## PF3D7_1135600 – Condensin-2 complex subunit D3, putative, Plasmodium falciparum

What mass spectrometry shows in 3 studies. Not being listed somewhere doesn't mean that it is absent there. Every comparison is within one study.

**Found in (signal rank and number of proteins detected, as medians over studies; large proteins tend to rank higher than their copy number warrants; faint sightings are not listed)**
- stage V gametocytes: no. 940 of 2300 (1 study)
- cultured cells: no. 2200 of 4200 (1 study)
- asexual blood stage (Plasmodium falciparum with Homo sapiens): no. 2700 of 5900 (1 study)

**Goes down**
- Plasmodium falciparum parasites in cultured human red blood cells, whole cell lysate; GID1 knockout vs wild type: 3-fold (n=5)
- Plasmodium falciparum IGP2 gametocytes in cultured human red blood cells; DPL deletion vs wild type, day 6: 5.7-fold (n=4)
- Plasmodium falciparum IGP2 gametocytes in cultured human red blood cells; DPL deletion vs wild type, day 9: 8-fold (n=4)
- Plasmodium falciparum IGP2 gametocytes in cultured human red blood cells; DPL deletion vs wild type, day 12: 14-fold (n=4)